GFP-FIP200 interactors in human Flp-In T-REx 293 cells under amino acid starvation

FIP200 (RB1CC1) scaffolds the ULK1 complex, the kinase complex that initiates autophagy, and amino acid withdrawal is a classic trigger of that pathway. GFP-tagged FIP200 or GFP alone was induced with doxycycline in human Flp-In T-REx 293 cells. The cells were starved in EBSS for 2 h, and the tagged proteins were purified with GFP-Trap beads.

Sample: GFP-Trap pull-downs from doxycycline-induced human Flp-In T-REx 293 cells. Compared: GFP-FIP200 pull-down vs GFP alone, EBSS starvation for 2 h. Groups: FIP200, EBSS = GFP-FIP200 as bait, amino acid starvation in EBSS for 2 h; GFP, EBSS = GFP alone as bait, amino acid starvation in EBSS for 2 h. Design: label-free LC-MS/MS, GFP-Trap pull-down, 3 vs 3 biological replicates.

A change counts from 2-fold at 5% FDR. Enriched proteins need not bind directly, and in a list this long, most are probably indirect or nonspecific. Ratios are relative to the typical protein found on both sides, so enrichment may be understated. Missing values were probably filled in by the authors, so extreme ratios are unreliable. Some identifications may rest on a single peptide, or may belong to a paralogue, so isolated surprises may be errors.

Of 636 proteins tested, 191 were enriched.

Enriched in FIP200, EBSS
{"gene": "ATG13", "protein_name": "Autophagy-related protein 13", "factor": "1200×"}
{"gene": "RPA2", "protein_name": "Replication protein A 32 kDa subunit", "factor": "1100×"}
{"gene": "RB1CC1", "protein_name": "RB1-inducible coiled-coil protein 1", "factor": "850×"}
{"gene": "ATG101", "protein_name": "Autophagy-related protein 101", "factor": "510×"}
{"gene": "ULK1", "protein_name": "Serine/threonine-protein kinase ULK1", "factor": "300×"}
{"gene": "RPA1", "protein_name": "Replication protein A 70 kDa DNA-binding subunit", "factor": "300×"}
{"gene": "ATP2A2", "protein_name": "Sarcoplasmic/endoplasmic reticulum calcium ATPase 2", "factor": "230×"}
{"gene": "SSBP1", "protein_name": "Single-stranded DNA-binding protein, mitochondrial", "factor": "210×"}
{"gene": "RPA3", "protein_name": "Replication protein A 14 kDa subunit", "factor": "200×"}
{"gene": "HERC2", "protein_name": "E3 ubiquitin-protein ligase HERC2", "factor": "200×"}
{"gene": "TP53BP1", "protein_name": "TP53-binding protein 1", "factor": "160×"}
{"gene": "RPN2", "protein_name": "Dolichyl-diphosphooligosaccharide--protein glycosyltransferase subunit 2", "factor": "150×"}
{"gene": "TRIM27", "protein_name": "Zinc finger protein RFP", "factor": "140×"}
{"gene": "TNRC6A", "protein_name": "Trinucleotide repeat-containing gene 6A protein", "factor": "140×"}
{"gene": "CKAP4", "protein_name": "Cytoskeleton-associated protein 4", "factor": "110×"}
{"gene": "PCM1", "protein_name": "Pericentriolar material 1 protein", "factor": "100×"}
{"gene": "NBR1", "protein_name": "Next to BRCA1 gene 1 protein", "factor": "83×"}
{"gene": "SAFB", "protein_name": "Scaffold attachment factor B1", "factor": "80×"}
{"gene": "PEX14", "protein_name": "Peroxisomal membrane protein PEX14", "factor": "70×"}
{"gene": "ATG16L1", "protein_name": "Autophagy-related protein 16-1", "factor": "68×"}
{"gene": "ENTR1", "protein_name": "Endosome-associated-trafficking regulator 1", "factor": "52×"}
{"gene": "HSBP1", "protein_name": "Heat shock factor-binding protein 1", "factor": "50×"}
{"gene": "EMD", "protein_name": "Emerin", "factor": "44×"}
{"gene": "RPL18", "protein_name": "Large ribosomal subunit protein eL18", "factor": "37×"}
{"gene": "SRSF9", "protein_name": "Serine/arginine-rich splicing factor 9", "factor": "37×"}
{"gene": "NOMO2/NOMO1/NOMO3", "protein_name": "BOS complex subunit NOMO2", "factor": "37×"}
{"gene": "ERLIN2", "protein_name": "Erlin-2", "factor": "37×"}
{"gene": "RPN1", "protein_name": "Dolichyl-diphosphooligosaccharide--protein glycosyltransferase subunit 1", "factor": "37×"}
{"gene": "LAS1L", "protein_name": "Ribosomal biogenesis protein LAS1L", "factor": "36×"}
{"gene": "BANF1", "protein_name": "Barrier-to-autointegration factor", "factor": "33×"}
{"gene": "HACD3", "protein_name": "Very-long-chain (3R)-3-hydroxyacyl-CoA dehydratase 3", "factor": "33×"}
{"gene": "CLTC", "protein_name": "Clathrin heavy chain 1", "factor": "32×"}
{"gene": "CCPG1", "protein_name": "Cell cycle progression protein 1", "factor": "32×"}
{"gene": "TRA2A", "protein_name": "Transformer-2 protein homolog alpha", "factor": "31×"}
{"gene": "TRA2B", "protein_name": "Transformer-2 protein homolog beta", "factor": "30×"}
{"gene": "ATG5", "protein_name": "Autophagy protein 5", "factor": "29×"}
{"gene": "RBMX", "protein_name": "RNA-binding motif protein, X chromosome", "factor": "26×"}
{"gene": "TNRC6B", "protein_name": "Trinucleotide repeat-containing gene 6B protein", "factor": "25×"}
{"gene": "YBX1", "protein_name": "Y-box-binding protein 1", "factor": "25×"}
{"gene": "RPL35A", "protein_name": "Large ribosomal subunit protein eL33", "factor": "25×"}
{"gene": "WDR18", "protein_name": "WD repeat-containing protein 18", "factor": "24×"}
{"gene": "SRSF10", "protein_name": "Serine/arginine-rich splicing factor 10", "factor": "24×"}
{"gene": "NOL9", "protein_name": "Polynucleotide 5'-hydroxyl-kinase NOL9", "factor": "24×"}
{"gene": "FAF2", "protein_name": "FAS-associated factor 2", "factor": "24×"}
{"gene": "HM13", "protein_name": "Signal peptide peptidase", "factor": "23×"}
{"gene": "LBR", "protein_name": "Delta(14)-sterol reductase LBR", "factor": "23×"}
{"gene": "ANKRD26", "protein_name": "Ankyrin repeat domain-containing protein 26", "factor": "22×"}
{"gene": "TWNK", "protein_name": "Twinkle mtDNA helicase", "factor": "21×"}
{"gene": "ULK2", "protein_name": "Serine/threonine-protein kinase ULK2", "factor": "20×"}
{"gene": "RPL14", "protein_name": "Large ribosomal subunit protein eL14", "factor": "20×"}
{"gene": "AGO2", "protein_name": "Protein argonaute-2", "factor": "20×"}
{"gene": "RPL3", "protein_name": "Large ribosomal subunit protein uL3", "factor": "20×"}
{"gene": "PEX5", "protein_name": "Peroxisomal targeting signal 1 receptor", "factor": "19×"}
{"gene": "EMC1", "protein_name": "ER membrane protein complex subunit 1", "factor": "19×"}
{"gene": "RPS9", "protein_name": "Small ribosomal subunit protein uS4", "factor": "18×"}
{"gene": "PTPN1", "protein_name": "Tyrosine-protein phosphatase non-receptor type 1", "factor": "17×"}
{"gene": "CANX", "protein_name": "Calnexin", "factor": "17×"}
{"gene": "SSR4", "protein_name": "Translocon-associated protein subunit delta", "factor": "17×"}
{"gene": "KRT18", "protein_name": "Keratin, type I cytoskeletal 18", "factor": "16×"}
{"gene": "TMEM43", "protein_name": "Transmembrane protein 43", "factor": "16×"}
{"gene": "MLEC", "protein_name": "Malectin", "factor": "16×"}
{"gene": "VAPB", "protein_name": "Vesicle-associated membrane protein-associated protein B/C", "factor": "15×"}
{"gene": "TBKBP1", "protein_name": "TANK-binding kinase 1-binding protein 1", "factor": "15×"}
{"gene": "BCAP31", "protein_name": "B-cell receptor-associated protein 31", "factor": "15×"}
{"gene": "MTMR4", "protein_name": "Phosphatidylinositol-3,5-bisphosphate 3-phosphatase MTMR4", "factor": "14×"}
{"gene": "NEURL4", "protein_name": "Neuralized-like protein 4", "factor": "14×"}
{"gene": "SEC22B", "protein_name": "Vesicle-trafficking protein SEC22b", "factor": "14×"}
{"gene": "RPL17", "protein_name": "Large ribosomal subunit protein uL22", "factor": "13×"}
{"gene": "LMAN1", "protein_name": "Protein ERGIC-53", "factor": "13×"}
{"gene": "NUFIP2", "protein_name": "FMR1-interacting protein NUFIP2", "factor": "12×"}
{"gene": "PGRMC1", "protein_name": "Membrane-associated progesterone receptor component 1", "factor": "12×"}
{"gene": "CCAR2", "protein_name": "Cell cycle and apoptosis regulator protein 2", "factor": "11×"}
{"gene": "LMAN2", "protein_name": "Vesicular integral-membrane protein VIP36", "factor": "11×"}
{"gene": "MOV10", "protein_name": "Helicase MOV-10", "factor": "11×"}
{"gene": "BRK1", "protein_name": "Protein BRICK1", "factor": "11×"}
{"gene": "VAPA", "protein_name": "Vesicle-associated membrane protein-associated protein A", "factor": "11×"}
{"gene": "SMCR8", "protein_name": "Guanine nucleotide exchange protein SMCR8", "factor": "10×"}
{"gene": "RPL30", "protein_name": "Large ribosomal subunit protein eL30", "factor": "10×"}
{"gene": "CCDC47", "protein_name": "PAT complex subunit CCDC47", "factor": "10×"}
{"gene": "DDOST", "protein_name": "Dolichyl-diphosphooligosaccharide--protein glycosyltransferase 48 kDa subunit", "factor": "9.9×"}
{"gene": "RPL36", "protein_name": "Large ribosomal subunit protein eL36", "factor": "9.9×"}
{"gene": "RPL4", "protein_name": "Large ribosomal subunit protein uL4", "factor": "9.8×"}
{"gene": "GARRE1", "protein_name": "Granule associated Rac and RHOG effector protein 1", "factor": "9.7×"}
{"gene": "DHCR7", "protein_name": "7-dehydrocholesterol reductase", "factor": "9.6×"}
{"gene": "SEC61A1", "protein_name": "Protein transport protein Sec61 subunit alpha isoform 1", "factor": "9.5×"}
{"gene": "HNRNPC", "protein_name": "Heterogeneous nuclear ribonucleoproteins C1/C2", "factor": "9×"}
{"gene": "RPL28", "protein_name": "Large ribosomal subunit protein eL28", "factor": "8.9×"}
{"gene": "RPL21", "protein_name": "Large ribosomal subunit protein eL21", "factor": "8.9×"}
{"gene": "TBK1", "protein_name": "Serine/threonine-protein kinase TBK1", "factor": "8.8×"}
{"gene": "LONP2", "protein_name": "Lon protease homolog 2, peroxisomal", "factor": "8.6×"}
{"gene": "IDH2", "protein_name": "Isocitrate dehydrogenase [NADP], mitochondrial", "factor": "8.5×"}
{"gene": "UPF1", "protein_name": "Regulator of nonsense transcripts 1", "factor": "8.4×"}
{"gene": "TM9SF3", "protein_name": "Transmembrane 9 superfamily member 3", "factor": "8.3×"}
{"gene": "RPL13A", "protein_name": "Large ribosomal subunit protein uL13", "factor": "8.3×"}
{"gene": "RPL7A", "protein_name": "Large ribosomal subunit protein eL8", "factor": "8×"}
{"gene": "KTN1", "protein_name": "Kinectin", "factor": "7.8×"}
{"gene": "DAD1", "protein_name": "Dolichyl-diphosphooligosaccharide--protein glycosyltransferase subunit DAD1", "factor": "7.6×"}
{"gene": "RPS26/RPS26P11", "protein_name": "Small ribosomal subunit protein eS26", "factor": "7.6×"}
{"gene": "RPS6", "protein_name": "Small ribosomal subunit protein eS6", "factor": "7.2×"}
{"gene": "OSBPL8", "protein_name": "Oxysterol-binding protein-related protein 8", "factor": "7×"}
{"gene": "YTHDC1", "protein_name": "YTH domain-containing protein 1", "factor": "6.9×"}
{"gene": "GNPAT", "protein_name": "Dihydroxyacetone phosphate acyltransferase", "factor": "6.7×"}
{"gene": "SURF4", "protein_name": "Surfeit locus protein 4", "factor": "6.6×"}
{"gene": "DDRGK1", "protein_name": "DDRGK domain-containing protein 1", "factor": "6.6×"}
{"gene": "CCDC138", "protein_name": "Coiled-coil domain-containing protein 138", "factor": "6.6×"}
{"gene": "SEC63", "protein_name": "Translocation protein SEC63 homolog", "factor": "6.5×"}
{"gene": "TMED10", "protein_name": "Transmembrane emp24 domain-containing protein 10", "factor": "6.5×"}
{"gene": "TECR", "protein_name": "Very-long-chain enoyl-CoA reductase", "factor": "6.5×"}
{"gene": "EMC2", "protein_name": "ER membrane protein complex subunit 2", "factor": "6.4×"}
{"gene": "RPL13", "protein_name": "Large ribosomal subunit protein eL13", "factor": "6.3×"}
{"gene": "RPL7", "protein_name": "Large ribosomal subunit protein uL30", "factor": "6.3×"}
{"gene": "HNRNPUL1", "protein_name": "Heterogeneous nuclear ribonucleoprotein U-like protein 1", "factor": "6×"}
{"gene": "TMEM205", "protein_name": "Transmembrane protein 205", "factor": "6×"}
{"gene": "INA", "protein_name": "Alpha-internexin", "factor": "5.9×"}
{"gene": "SNRPA1", "protein_name": "U2 small nuclear ribonucleoprotein A'", "factor": "5.9×"}
{"gene": "MPDU1", "protein_name": "Mannose-P-dolichol utilization defect 1 protein", "factor": "5.9×"}
{"gene": "KARS1", "protein_name": "Lysine--tRNA ligase", "factor": "5.7×"}
{"gene": "RPLP1", "protein_name": "Large ribosomal subunit protein P1", "factor": "5.6×"}
{"gene": "SCFD1", "protein_name": "Sec1 family domain-containing protein 1", "factor": "5.6×"}
{"gene": "RPL18A", "protein_name": "Large ribosomal subunit protein eL20", "factor": "5.5×"}
{"gene": "TMEM33", "protein_name": "Transmembrane protein 33", "factor": "5.3×"}
{"gene": "PABPC4", "protein_name": "Polyadenylate-binding protein 4", "factor": "5.3×"}
{"gene": "VRK3", "protein_name": "Serine/threonine-protein kinase VRK3", "factor": "5.3×"}
{"gene": "UFL1", "protein_name": "E3 UFM1-protein ligase 1", "factor": "5.3×"}
{"gene": "LARP1", "protein_name": "La-related protein 1", "factor": "5.1×"}
{"gene": "ZCCHC3", "protein_name": "Zinc finger CCHC domain-containing protein 3", "factor": "5.1×"}
{"gene": "IKBIP", "protein_name": "Inhibitor of nuclear factor kappa-B kinase-interacting protein", "factor": "4.9×"}
{"gene": "VCP", "protein_name": "Transitional endoplasmic reticulum ATPase", "factor": "4.7×"}
{"gene": "PIGT", "protein_name": "GPI-anchor transamidase component PIGT", "factor": "4.7×"}
{"gene": "PIGS", "protein_name": "GPI-anchor transamidase component PIGS", "factor": "4.7×"}
{"gene": "PABPC1", "protein_name": "Polyadenylate-binding protein 1", "factor": "4.5×"}
{"gene": "SEC16A", "protein_name": "Protein transport protein Sec16A", "factor": "4.4×"}
{"gene": "SSR1", "protein_name": "Translocon-associated protein subunit alpha", "factor": "4.4×"}
{"gene": "SSR3", "protein_name": "Translocon-associated protein subunit gamma", "factor": "4.4×"}
{"gene": "PSMD3", "protein_name": "26S proteasome non-ATPase regulatory subunit 3", "factor": "4.3×"}
{"gene": "CLPTM1", "protein_name": "Putative lipid scramblase CLPTM1", "factor": "4.3×"}
{"gene": "IGF2BP3", "protein_name": "Insulin-like growth factor 2 mRNA-binding protein 3", "factor": "4.2×"}
{"gene": "LEMD2", "protein_name": "LEM domain-containing protein 2", "factor": "4.2×"}
{"gene": "GIGYF2", "protein_name": "GRB10-interacting GYF protein 2", "factor": "4.1×"}
{"gene": "STT3A", "protein_name": "Dolichyl-diphosphooligosaccharide--protein glycosyltransferase subunit STT3A", "factor": "4.1×"}
{"gene": "SLFN11", "protein_name": "Schlafen family member 11", "factor": "4.1×"}
{"gene": "ATP5F1C", "protein_name": "ATP synthase F(1) complex subunit gamma, mitochondrial", "factor": "4×"}
{"gene": "SEC11A", "protein_name": "Signal peptidase complex catalytic subunit SEC11A", "factor": "3.9×"}
{"gene": "ATXN2L", "protein_name": "Ataxin-2-like protein", "factor": "3.9×"}
{"gene": "EBP", "protein_name": "3-beta-hydroxysteroid-Delta(8),Delta(7)-isomerase", "factor": "3.9×"}
{"gene": "RPL37A/RPL37AP8", "protein_name": "Large ribosomal subunit protein eL43", "factor": "3.8×"}
{"gene": "ZMPSTE24", "protein_name": "CAAX prenyl protease 1 homolog", "factor": "3.8×"}
{"gene": "EMC6", "protein_name": "ER membrane protein complex subunit 6", "factor": "3.7×"}
{"gene": "TMPO", "protein_name": "Lamina-associated polypeptide 2, isoform alpha", "factor": "3.6×"}
{"gene": "RPS3A", "protein_name": "Small ribosomal subunit protein eS1", "factor": "3.6×"}
{"gene": "FKBP8", "protein_name": "Peptidyl-prolyl cis-trans isomerase FKBP8", "factor": "3.6×"}
{"gene": "GCDH", "protein_name": "Glutaryl-CoA dehydrogenase, mitochondrial", "factor": "3.5×"}
{"gene": "TMEM109", "protein_name": "Voltage-gated monoatomic cation channel TMEM109", "factor": "3.5×"}
{"gene": "RAVER1", "protein_name": "Ribonucleoprotein PTB-binding 1", "factor": "3.5×"}
{"gene": "ETAA1", "protein_name": "Ewing's tumor-associated antigen 1", "factor": "3.4×"}
{"gene": "POR", "protein_name": "NADPH--cytochrome P450 reductase", "factor": "3.4×"}
{"gene": "PTRH2", "protein_name": "Peptidyl-tRNA hydrolase 2, mitochondrial", "factor": "3.4×"}
{"gene": "NCLN", "protein_name": "BOS complex subunit NCLN", "factor": "3.3×"}
{"gene": "DOLPP1", "protein_name": "Dolichyldiphosphatase 1", "factor": "3.3×"}
{"gene": "C9orf72", "protein_name": "Guanine nucleotide exchange factor C9orf72", "factor": "3.3×"}
{"gene": "MIB1", "protein_name": "E3 ubiquitin-protein ligase MIB1", "factor": "3.2×"}
{"gene": "DPM1", "protein_name": "Dolichol-phosphate mannosyltransferase subunit 1", "factor": "3.2×"}
{"gene": "DHX9", "protein_name": "ATP-dependent RNA helicase A", "factor": "3.1×"}
{"gene": "PSMC5", "protein_name": "26S proteasome regulatory subunit 8", "factor": "3×"}
{"gene": "C1QBP", "protein_name": "Complement component 1 Q subcomponent-binding protein, mitochondrial", "factor": "3×"}
{"gene": "SMC1A", "protein_name": "Structural maintenance of chromosomes protein 1A", "factor": "3×"}
{"gene": "PSMD2", "protein_name": "26S proteasome non-ATPase regulatory subunit 2", "factor": "2.9×"}
{"gene": "BCKDHB", "protein_name": "2-oxoisovalerate dehydrogenase subunit beta, mitochondrial", "factor": "2.9×"}
{"gene": "IRS4", "protein_name": "Insulin receptor substrate 4", "factor": "2.8×"}
{"gene": "STT3B", "protein_name": "Dolichyl-diphosphooligosaccharide--protein glycosyltransferase subunit STT3B", "factor": "2.8×"}
{"gene": "RPL27A", "protein_name": "Large ribosomal subunit protein uL15", "factor": "2.8×"}
{"gene": "TELO2", "protein_name": "Telomere length regulation protein TEL2 homolog", "factor": "2.7×"}
{"gene": "LRRC59", "protein_name": "Leucine-rich repeat-containing protein 59", "factor": "2.7×"}
{"gene": "LARS1", "protein_name": "Leucine--tRNA ligase, cytoplasmic", "factor": "2.7×"}
{"gene": "RPL27", "protein_name": "Large ribosomal subunit protein eL27", "factor": "2.7×"}
{"gene": "LEMD3", "protein_name": "Inner nuclear membrane protein Man1", "factor": "2.6×"}
{"gene": "HLA-C/HLA-H", "protein_name": "HLA class I histocompatibility antigen, C alpha chain", "factor": "2.5×"}
{"gene": "SOAT1", "protein_name": "Sterol O-acyltransferase 1", "factor": "2.5×"}
{"gene": "AZI2", "protein_name": "5-azacytidine-induced protein 2", "factor": "2.4×"}
{"gene": "MKRN2", "protein_name": "E3 ubiquitin-protein ligase makorin-2", "factor": "2.4×"}
{"gene": "APC", "protein_name": "Adenomatous polyposis coli protein", "factor": "2.4×"}
{"gene": "DNAJB6", "protein_name": "DnaJ homolog subfamily B member 6", "factor": "2.3×"}
{"gene": "TMED9", "protein_name": "Transmembrane emp24 domain-containing protein 9", "factor": "2.3×"}
{"gene": "AAAS", "protein_name": "Aladin", "factor": "2.3×"}
{"gene": "MGST1", "protein_name": "Microsomal glutathione S-transferase 1", "factor": "2.3×"}
{"gene": "WDR41", "protein_name": "WD repeat-containing protein 41", "factor": "2.2×"}
{"gene": "SMC3", "protein_name": "Structural maintenance of chromosomes protein 3", "factor": "2.2×"}
{"gene": "DDX21", "protein_name": "Nucleolar RNA helicase 2", "factor": "2.1×"}
{"gene": "COPS3", "protein_name": "COP9 signalosome complex subunit 3", "factor": "2.1×"}
{"gene": "LIG3", "protein_name": "DNA ligase 3", "factor": "2.1×"}
{"gene": "YTHDF2", "protein_name": "YTH domain-containing family protein 2", "factor": "2.1×"}

ATG13, ATG101 and ULK1, the core partners of FIP200 in the ULK1 complex, are among the most enriched proteins, alongside the bait and the RPA subunit RPA2. ATG16L1 and the autophagy receptor NBR1 are also enriched. The RPA subunits and ER membrane proteins such as ATP2A2, RPN1, RPN2 and CKAP4 also co-purify, but whether these reflect direct binding, membrane association or nonspecific capture cannot be decided from a pull-down alone.